Title: 5'-nucleotidase domain containing 3 (Nt5dc3) in Rattus norvegicus

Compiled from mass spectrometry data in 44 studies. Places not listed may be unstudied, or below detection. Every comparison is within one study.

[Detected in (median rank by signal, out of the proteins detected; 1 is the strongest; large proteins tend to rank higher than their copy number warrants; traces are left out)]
- hippocampus [#600 of 4200 (10 studies, middle half 500 to 710)]
- medial amygdala [#900 of 4500 (1 study)]
- frontal cortex [#1100 of 5800 (2 studies, 510 to 1600)]
- visual cortex [#720 of 1900 (1 study)]
- INS-1E cells [#1300 of 6300 (2 studies, 1200 to 1500)]
- neocortex [#1000 of 3300 (1 study)]
- bone marrow mesenchymal stromal cells [#1700 of 7300 (1 study)]
- nucleus accumbens [#1600 of 5900 (2 studies, 1200 to 2000)]
- brain [#1300 of 3600 (4 studies, 970 to 1700)]
- Sertoli cells [#1400 of 4400 (1 study)]
- cortical neurons [#1500 of 4700 (1 study)]
- medial prefrontal cortex [#1600 of 4500 (1 study)]
- cerebellum molecular layer [#1800 of 5100 (1 study)]
- trigeminal ganglion [#1700 of 4800 (1 study)]
- cerebellar white matter [#2000 of 4900 (1 study)]
- RCS cells [#1700 of 3400 (1 study)]
- INS-1 cells [#2100 of 5000 (1 study)]
- cerebral cortex [#2000 of 3900 (1 study)]
- neurointermediate lobe of pituitary [#2900 of 7400 (2 studies, 2800 to 3000)]
- heart [#2500 of 5500 (4 studies, 2200 to 4000)]
- cardiomyocytes [#2600 of 5500 (1 study)]
- spinal cord [#3000 of 6700 (2 studies, 2600 to 3400)]
- R28 cells [#2500 of 4200 (1 study)]
- atrial cardiomyocytes [#2600 of 4400 (1 study)]
- left ventricle [#3000 of 5400 (1 study)]
- right ventricle [#3100 of 5300 (1 study)]
- right atrium [#3300 of 5700 (1 study)]
- cultured neuronal cells [#3600 of 6300 (1 study)]
- left atrium [#3400 of 5600 (1 study)]

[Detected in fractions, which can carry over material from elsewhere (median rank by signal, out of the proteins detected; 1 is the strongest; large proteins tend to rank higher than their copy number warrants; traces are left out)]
- hippocampus, synaptosomes [#130 of 2100 (1 study)]
- frontal cortex, synaptosomes [#330 of 6700 (1 study)]
- hippocampus, synaptoneurosomes [#320 of 3800 (1 study)]
- INS-1E cells, membranes [#960 of 9300 (1 study)]
- INS-1E cells, nucleus [#2700 of 9300 (1 study)]

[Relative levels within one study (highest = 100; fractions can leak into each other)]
- fractions of INS-1E cells: membranes 100, whole 72, nucleus 32, cytoplasm 5

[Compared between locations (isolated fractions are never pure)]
- Rattus norvegicus INS-1E cells | cytoplasm vs total lysate | 21x lower (n=3)
- Rattus norvegicus INS-1E cells | nucleus vs total lysate | 2.4x lower (n=3)